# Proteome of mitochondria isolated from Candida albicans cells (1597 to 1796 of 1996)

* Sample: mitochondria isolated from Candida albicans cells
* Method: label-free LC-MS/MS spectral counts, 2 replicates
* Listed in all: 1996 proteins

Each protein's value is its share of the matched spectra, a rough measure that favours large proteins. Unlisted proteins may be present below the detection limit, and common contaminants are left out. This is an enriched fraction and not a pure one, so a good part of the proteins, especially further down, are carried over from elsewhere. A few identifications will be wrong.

CDP-diacylglycerol--inositol 3-phosphatidyltransferase (PIS1) [Q59RA2]: 89 ppm; Skg3/CAF120-like PH-like domain-containing protein (CAALFM_C203020CA) [Q5A0L2]: 89 ppm; Histone H3.1/H3.2 (HHT21) [Q59VN2]: 89 ppm; Lipid phosphatase (CAALFM_C407200CA) [A0A1D8PMT0]: 89 ppm; Proteasome subunit alpha type (PRE8) [A0A1D8PTY6]: 89 ppm; Protein-arginine omega-N methyltransferase (HMT1) [Q5A943]: 89 ppm; Vacuolar protein sorting-associated protein 68 (CAALFM_C602180WA) [A0A1D8PPU3]: 89 ppm; Methionine--tRNA ligase, mitochondrial (MSM1) [A0A1D8PP08]: 89 ppm; L-iditol 2-dehydrogenase (XYL2) [A0A1D8PUB4]: 89 ppm; Serine/threonine protein kinase (AKL1) [Q5A5P2]: 89 ppm; Protein FMP42 (CAALFM_CR04760CA) [Q59MZ6]: 89 ppm; Proteasome regulatory particle base subunit (RPN10) [Q59X29]: 89 ppm; Large ribosomal subunit protein bL33m (CAALFM_C306240CA) [A0A1D8PKF3]: 89 ppm; D-aminoacyl-tRNA deacylase (DTD2) [A0A1D8PJK2]: 89 ppm.
Proteasome subunit alpha type (PUP2) [Q59PZ1]: 89 ppm; Arf family GTPase (ARL1) [Q5AMP3]: 89 ppm; Transcription elongation factor (CAALFM_C101860WA) [Q59T94]: 89 ppm; SCF E2 ubiquitin-protein ligase catalytic subunit (CDC34) [Q5AH09]: 89 ppm; NAD(P)H-hydrate epimerase (CAALFM_C102220CA) [Q59VX9]: 89 ppm; E2 ubiquitin-conjugating protein (MMS2) [A0A1D8PFF9]: 89 ppm; RING-type E3 ubiquitin transferase (CAALFM_C400320CA) [A0A1D8PL05]: 89 ppm; H/ACA ribonucleoprotein complex subunit (GAR1) [A0A1D8PF56]: 89 ppm; Uncharacterized protein (CAALFM_C110350CA) [A0A1D8PEU9]: 89 ppm; Phosphoenolpyruvate carboxykinase (ATP) (PCK1) [A0A1D8PRM7]: 89 ppm; Transcription factor TFIIIC subunit (CAALFM_C701650WA) [A0A1D8PQW6]: 89 ppm; Dap1p (DAP1) [Q5A6R5]: 89 ppm; ATP-dependent RNA helicase (CAALFM_C703400CA) [A0A1D8PRD5]: 89 ppm; Iron-sulfur assembly protein 1 (ISA1) [Q5AC29]: 89 ppm.
Centrosomin N-terminal motif 1 domain-containing protein (CAALFM_C407080CA) [A0A1D8PMR4]: 89 ppm; Metacaspase-1 (MCA1) [Q5ANA8]: 89 ppm; Uncharacterized protein (CAALFM_C304620CA) [Q5ANI3]: 89 ppm; Complex 1 LYR protein domain-containing protein (CAALFM_C401990WA) [A0A1D8PLE7]: 89 ppm; Uncharacterized protein (CAALFM_C204620WA) [A0A1D8PH73]: 89 ppm; cystathionine gamma-synthase (STR2) [A0A1D8PD47]: 89 ppm; Uncharacterized protein (CAALFM_C101620CA) [A0A1D8PCJ0]: 89 ppm; Complex I-B15 (CAALFM_C209830CA) [A0A1D8PIL9]: 89 ppm; Replication factor C subunit 1 (RFC1) [A0A1D8PHI0]: 89 ppm; DUF155 domain-containing protein (CAALFM_C301190CA) [A0A1D8PJ57]: 89 ppm; Large ribosomal subunit protein eL34 (RPL34B) [A0A1D8PDZ1]: 89 ppm; mRNA-binding translational activator (GIS2) [Q59YJ9]: 89 ppm; Small ribosomal subunit protein eS26 (RPS26A) [Q5ALV6]: 89 ppm; Growth regulation protein (CAALFM_C700810WA) [A0A1D8PQP1]: 71 ppm, found in 1 of 2.
Syntaxin-binding protein (CAALFM_C406810CA) [A0A1D8PMN4]: 71 ppm, found in 1 of 2; FAS1 domain-containing protein CaO19.3004 (CAALFM_C103120WA) [Q5AI48]: 71 ppm, found in 1 of 2; Vps53p (VPS53) [Q5AB78]: 71 ppm, found in 1 of 2; Uncharacterized protein (CAALFM_C203170WA) [Q5A0N4]: 71 ppm, found in 1 of 2; Nucleolar protein 2 (CAALFM_CR04170WA) [A0A1D8PSN8]: 71 ppm, found in 1 of 2; Serine/threonine-protein kinase PKH2 (PKH2) [Q5A3P6]: 71 ppm, found in 1 of 2; Trehalase (NTH1) [A0A1D8PRR3]: 71 ppm, found in 1 of 2; Proteasome subunit beta (PRE4) [A0A1D8PNC8]: 71 ppm, found in 1 of 2; SPX domain-containing inorganic phosphate transporter (PHO87) [A0A1D8PDP9]: 71 ppm, found in 1 of 2; PUM-HD domain-containing protein (CAALFM_C205160CA) [A0A1D8PHC4]: 71 ppm, found in 1 of 2; Carbamoyl phosphate synthase arginine-specific large chain (CPA2) [Q5A8A6]: 71 ppm, found in 1 of 2; Long-chain-alcohol oxidase (CAALFM_CR07250CA) [A0A1D8PTG0]: 71 ppm, found in 1 of 2; Alpha-1,6-mannosyltransferase (MNN11) [A0A1D8PCR3]: 71 ppm, found in 1 of 2; Uncharacterized protein (CAALFM_C103720CA) [A0A1D8PD32]: 71 ppm, found in 1 of 2.
Djp1p (DJP1) [A0A1D8PEX2]: 71 ppm, found in 1 of 2; Transmembrane protein 135 N-terminal domain-containing protein (CAALFM_C205820WA) [A0A1D8PHH8]: 71 ppm, found in 1 of 2; Phospholipid-transporting ATPase (DNF2) [A0A1D8PMY6]: 71 ppm, found in 1 of 2; Fth2p (FTH2) [A0A1D8PRX4]: 71 ppm, found in 1 of 2; ER membrane protein complex subunit 2 (CAALFM_C504550WA) [A0A1D8PNZ8]: 71 ppm, found in 1 of 2; Fre30p (FRE30) [A0A1D8PTF8]: 71 ppm; Kis1p (KIS1) [Q59X47]: 71 ppm; Rpl7p (RPL7) [Q59V85]: 71 ppm; Protein SDA1 (SDA1) [Q59PR7]: 71 ppm; coproporphyrinogen oxidase (HEM13) [Q59MR4]: 71 ppm; D-xylose reductase (GRE3) [A0A1D8PNK3]: 71 ppm; Membrane insertase (CAALFM_C504620CA) [A0A1D8PP09]: 71 ppm; Arc1p (ARC1) [A0A1D8PSC8]: 71 ppm; Uncharacterized protein (CAALFM_CR00110WA) [A0A1D8PRN0]: 71 ppm.
Proteasome subunit alpha type (PRE10) [A0A1D8PQW1]: 71 ppm; Imp2'p (CAALFM_C406730CA) [Q5A0W0]: 71 ppm; Rfa2p (RFA2) [Q59Z33]: 71 ppm; GPN-loop GTPase (CAALFM_C702460CA) [A0A1D8PR52]: 71 ppm; EF-hand domain-containing protein (CAALFM_C208020CA) [Q5A2T4]: 71 ppm; Protein PNS1 (PNS1) [Q5AB93]: 71 ppm; Ribonuclease H (RNH1) [Q5ABY8]: 71 ppm; Eukaryotic translation initiation factor 3 subunit H (CAALFM_C307420WA) [Q5ADU3]: 71 ppm; Iron-sulfur cluster assembly factor IBA57 homolog, mitochondrial (CAF17) [Q5AEF0]: 71 ppm; SUN domain-containing protein (CAALFM_C402400CA) [Q5AF43]: 71 ppm; Uncharacterized protein (CAALFM_C701700WA) [Q5AGY4]: 71 ppm; Monothiol glutaredoxin (GRX3) [Q5AF81]: 71 ppm; Signal recognition particle SEC65 subunit (SEC65) [Q5A9A9]: 71 ppm; Nascent polypeptide-associated complex subunit beta (EGD1) [Q59TU0]: 71 ppm.
Uncharacterized protein (CAALFM_C400050WA) [A0A1D8PL18]: 71 ppm; Uncharacterized protein (CAALFM_C501710CA) [A0A1D8PN78]: 71 ppm; PUM-HD domain-containing protein (CAALFM_C502500CA) [A0A1D8PNF9]: 71 ppm; Interferon-related developmental regulator N-terminal domain-containing protein (CAALFM_C106660WA) [A0A1D8PDV1]: 71 ppm; Basic amino acid transporter (CAALFM_C109210CA) [A0A1D8PEJ7]: 71 ppm; Translation initiation factor eIF2B subunit beta (GCD7) [A0A1D8PH13]: 71 ppm; Aspartate--tRNA ligase, cytoplasmic (DPS1-1) [Q59UF7]: 71 ppm; Uncharacterized protein (CAALFM_C112180CA) [Q5A3M4]: 71 ppm; Peptide hydrolase (CAALFM_C105670WA) [Q5AA00]: 71 ppm; MINDY deubiquitinase domain-containing protein (CAALFM_C208620WA) [A0A1D8PIB7]: 71 ppm; NAD-dependent epimerase/dehydratase domain-containing protein (CAALFM_C206710WA) [A0A1D8PHU5]: 71 ppm; Protein kinase (CMK1) [Q5ANJ0]: 71 ppm; Wh11p (WH11) [A0A1D8PHF8]: 71 ppm; E3 ubiquitin-protein ligase (UBR1) [A0A1D8PLP8]: 71 ppm.
Small ribosomal subunit protein eS21 (RPS21B) [A0A1D8PCG7]: 71 ppm; Mitochondrial distribution and morphology protein 10 (MDM10) [Q59LL4]: 71 ppm; Medium-chain fatty acid ethyl ester synthase/esterase (EHT1) [A0A1D8PD05]: 71 ppm; Uncharacterized protein (CAALFM_C105950CA) [A0A1D8PDN8]: 71 ppm; Uncharacterized protein (CAALFM_C106440CA) [A0A1D8PDU6]: 71 ppm; Uncharacterized protein (AEP3) [A0A1D8PFY1]: 71 ppm; Chromatin-remodeling ATPase (CAALFM_C107340WA) [A0A1D8PE13]: 71 ppm; Chromatin structure-remodeling complex protein RSC8 (RSC8) [A0A1D8PFW3]: 71 ppm; peptidylprolyl isomerase (CAALFM_C113260WA) [A0A1D8PFM9]: 71 ppm; USP domain-containing protein (CAALFM_C112740WA) [A0A1D8PFI5]: 71 ppm; DNA replication licensing factor MCM7 (CDC47) [A0A1D8PIE7]: 71 ppm; Type 1 protein phosphatase-activating protein (SDS22) [Q5AHH6]: 71 ppm; NADH:ubiquinone reductase (non-electrogenic) (YMX6) [A0A1D8PQ66]: 71 ppm; Fmp27p (CAALFM_C405590WA) [A0A1D8PMC0]: 71 ppm.
ENTH domain-containing protein (CAALFM_C400590CA) [A0A1D8PL36]: 71 ppm; Uncharacterized protein (CAALFM_C108760WA) [A0A1D8PEE8]: 71 ppm; Deoxyhypusine synthase (CAALFM_C302180CA) [A0A1D8PJD2]: 71 ppm; Uncharacterized protein (CAALFM_C307920WA) [A0A1D8PKZ6]: 71 ppm; Golgi to ER traffic protein 2 (GET2) [P0CB63]: 71 ppm; EngB-type G domain-containing protein (CAALFM_C111560CA) [A0A1D8PF73]: 71 ppm; FG-nucleoporin (CAALFM_C306440WA) [A0A1D8PKH4]: 71 ppm; protein-tyrosine-phosphatase (PTP3) [A0A1D8PU75]: 71 ppm; N(6)-L-threonylcarbamoyladenine synthase (QRI7) [A0A1D8PL67]: 71 ppm; Isopentenyl-diphosphate delta-isomerase (IDI1) [A0A1D8PLI2]: 71 ppm; Replication factor C subunit 4 (RFC4) [A0A1D8PU93]: 71 ppm; Uncharacterized protein (CAALFM_C405160CA) [A0A1D8PM89]: 71 ppm; Phenylalanine--tRNA ligase alpha subunit (FRS2) [A0A1D8PCT4]: 71 ppm; Uncharacterized protein (CAALFM_C102410CA) [A0A1D8PCS2]: 71 ppm.
Uncharacterized protein (CAALFM_C106320WA) [A0A1D8PDU5]: 71 ppm; glycerol kinase (GUT1) [Q59KQ1]: 71 ppm; DUF1748 family protein (CAALFM_C107060CA) [A0A1D8PDZ3]: 71 ppm; ESCRT-III subunit protein (VPS24) [A0A1D8PG90]: 71 ppm; Succinate dehydrogenase assembly factor 4, mitochondrial (SDH8) [A0A1D8PGP5]: 71 ppm; Uncharacterized protein (CAALFM_C204300CA) [A0A1D8PH47]: 71 ppm; Cx9C motif-containing protein 4, mitochondrial (CAALFM_C205480CA) [A0A1D8PHE3]: 71 ppm; Dolichyl-diphosphooligosaccharide--protein glycosyltransferase subunit 4 (CAALFM_C209910CA) [A0A1D8PIL6]: 71 ppm; DUF1748-domain-containing protein (CAALFM_C302270WA) [A0A1D8PJE5]: 71 ppm; Uncharacterized protein (CAALFM_C403960WA) [A0A1D8PLZ2]: 71 ppm; Mitochondrial glycine transporter (CAALFM_CR04920WA) [Q59KC4]: 71 ppm; SUI1 domain-containing protein (CAALFM_C101900CA) [A0A1D8PCL3]: 71 ppm; Uncharacterized protein (CAALFM_C109340CA) [A0A1D8PEK0]: 71 ppm; Protein kinase domain-containing protein (CAALFM_C104780CA) [A0A1D8PDD9]: 71 ppm.
Class E vacuolar protein-sorting machinery protein HSE1 (HSE1) [Q5A895]: 71 ppm; ATP-binding cassette bilirubin transporter (CAALFM_CR08200CA) [A0A1D8PTN6]: 71 ppm; CCA tRNA nucleotidyltransferase, mitochondrial (CAALFM_C400880WA) [A0A1D8PL79]: 71 ppm; Exocyst complex component SEC15 (SEC15) [A0A1D8PM29]: 71 ppm; Alternative oxidase (AOX1) [A0A1D8PEM4]: 71 ppm; Nucleolar GTP-binding protein 2 (NOG2) [A0A1D8PQ82]: 71 ppm; Hgt12p (HGT12) [A0A1D8PQJ5]: 71 ppm; Delta 8-(E)-sphingolipid desaturase (SLD1) [Q5AEK8]: 71 ppm; Glutamate--tRNA ligase, mitochondrial (CAALFM_CR03110WA) [A0A1D8PSE8]: 71 ppm; Hgt3p (HGT3) [Q5A032]: 71 ppm; NAD(P)-binding protein (CAALFM_C204330CA) [Q59TB0]: 71 ppm; DNA-directed RNA polymerase subunit beta (CAALFM_CR05550CA) [Q59M52]: 71 ppm; Hch1p (HCH1) [A0A1D8PPR5]: 71 ppm; Mitochondrial inner membrane protease subunit (IMP2) [A0A1D8PN24]: 71 ppm.
DNA-directed RNA polymerase II subunit RPB3 (CAALFM_C405630WA) [Q5A462]: 71 ppm; RSC chromatin remodeling complex ATPase subunit (STH1) [A0A1D8PJG4]: 71 ppm; Eukaryotic translation initiation factor 3 subunit I (TIF34) [Q5AI86]: 71 ppm; Epsin (ENT2) [A0A1D8PGB7]: 71 ppm; MIF4G domain-containing protein (CAALFM_C203550CA) [A0A1D8PGW7]: 71 ppm; RNA polymerase II subunit A C-terminal domain phosphatase (CAALFM_C307460WA) [Q5ADU9]: 71 ppm; Vacuolar protein sorting-associated protein 35 (VPS35) [Q59T42]: 71 ppm; PCI domain-containing protein (CAALFM_C303540WA) [A0A1D8PJQ8]: 71 ppm; ATP-dependent RNA helicase MAK5 (MAK5) [Q59ZH9]: 71 ppm; hydroxyacylglutathione hydrolase (GLO2) [A0A1D8PID4]: 71 ppm; Transcription factor NDT80 (NDT80) [Q5ACU9]: 71 ppm; Ribosomal RNA-processing protein 7 (CAALFM_C202710CA) [Q5A0H6]: 71 ppm; Sorting nexin-3 (SNX3) [Q5A748]: 71 ppm; Tetratricopeptide repeat-containing protein (CAALFM_C210740CA) [Q5A5P4]: 71 ppm.
dolichyl-phosphate beta-glucosyltransferase (ALG5) [A0A1D8PSA5]: 71 ppm; Carboxymuconolactone decarboxylase-like domain-containing protein (CAALFM_C111950WA) [Q5A3K0]: 71 ppm; Scaffold protein Nfu/NifU N-terminal domain-containing protein (CAALFM_CR07670WA) [Q59N44]: 71 ppm; nitric oxide dioxygenase (YHB5) [Q59MV6]: 71 ppm; Acyl-coenzyme A diphosphatase SCS3 (SCS3) [A0A1D8PM16]: 71 ppm; histidinol-phosphate transaminase (HIS5) [A0A1D8PL37]: 71 ppm; non-specific serine/threonine protein kinase (PKH3) [A0A1D8PPB9]: 71 ppm; ER membrane protein complex subunit 10 (CAALFM_CR10130WA) [A0A1D8PU54]: 71 ppm; Armadillo-like helical domain-containing protein (CAALFM_CR05500CA) [Q59M47]: 71 ppm; Uncharacterized protein (CAALFM_C404350WA) [Q59PA4]: 71 ppm; NTF2 domain-containing protein (CAALFM_C604290WA) [A0A1D8PQC8]: 71 ppm; Fe-S cluster assembly protein DRE2 (DRE2) [Q5A218]: 71 ppm; Frp6p (FRP6) [Q5A4K0]: 71 ppm; cystathionine gamma-lyase (CYS3) [Q5A362]: 71 ppm.
Ergosterol biosynthetic protein 28 (ERG28) [Q5AD51]: 71 ppm; Uncharacterized protein (CAALFM_C701500WA) [Q5AGV9]: 71 ppm; mRNA 3'-end-processing protein RNA14 (RNA14) [Q5AM44]: 71 ppm; Serine--tRNA ligase, cytoplasmic (SES1) [Q9HGT6]: 71 ppm; Dsl1p (DSL1) [A0A1D8PTD9]: 71 ppm; Emp46p (EMP46) [A0A1D8PTF1]: 71 ppm; SUMO family protein (SMT3) [Q59W54]: 71 ppm; Processing of GAS1 and ALP protein 2 (CAALFM_CR02700WA) [Q5A214]: 71 ppm; Phosducin domain-containing protein (CAALFM_C210120WA) [A0A1D8PIN9]: 71 ppm; Derlin (CAALFM_CR10810CA) [A0A1D8PUC4]: 71 ppm; Large ribosomal subunit protein eL37 (RPL37B) [A0A1D8PF45]: 71 ppm; Vacuolar-sorting protein SNF7 (SNF7) [Q5ABD0]: 71 ppm; Oxidant-induced cell-cycle arrest protein 5 (CAALFM_C300270CA) [Q5A7M4]: 71 ppm; Beta-mannosyltransferase 1 (BMT1) [Q5ADQ9]: 71 ppm.
ADP-ribosylation factor GTPase-activating protein (AGE1) [A0A1D8PD25]: 71 ppm; Histidine--tRNA ligase, mitochondrial (HTS1) [Q5AJX0]: 71 ppm; Genetic interactor of prohibitin 5, mitochondrial (CAALFM_C500050WA) [A0A1D8PMU0]: 71 ppm; Uncharacterized protein (CAALFM_C501070CA) [Q5A1N1]: 71 ppm.